## Macaca fascicularis PPP1R14C, Protein phosphatase 1 regulatory subunit 14 [A0A2K5TWB8]

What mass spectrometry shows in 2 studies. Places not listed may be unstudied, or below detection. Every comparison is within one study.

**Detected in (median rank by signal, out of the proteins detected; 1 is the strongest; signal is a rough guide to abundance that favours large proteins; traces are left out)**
- spinal cord; rank 3400 of 5200 (1 study)
- cerebral cortex; rank 3700 of 5300 (1 study)

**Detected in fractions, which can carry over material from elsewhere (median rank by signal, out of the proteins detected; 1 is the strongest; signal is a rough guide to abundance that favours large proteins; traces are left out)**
- cerebral cortex, synaptosomes; rank 2300 of 7900 (1 study)